Trypanosoma cruzi TCDM_04579 – Dynein heavy chain [V5BQC6]

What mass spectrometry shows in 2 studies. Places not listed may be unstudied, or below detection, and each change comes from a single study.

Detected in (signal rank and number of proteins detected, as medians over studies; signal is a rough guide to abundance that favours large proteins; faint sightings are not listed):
- cultured cells  #660 of 3400 (2 studies, 650 to 670)
- cultured cells (Trypanosoma cruzi with Rattus norvegicus)  #890 of 3100 (1 study)

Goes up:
- Trypanosoma cruzi Sylvio X10 metacyclic trypomastigotes purified from culture vs Trypanosoma cruzi Sylvio X10 epimastigotes from axenic culture | metacyclic trypomastigotes vs epimastigotes | 2.7x (n=4)
- Trypanosoma cruzi Sylvio X10 cell culture-derived trypomastigotes from infected H9-C2 cardiomyocyte cultures vs Trypanosoma cruzi Sylvio X10 epimastigotes from axenic culture | cell-derived trypomastigotes vs epimastigotes | 1.9x (n=4)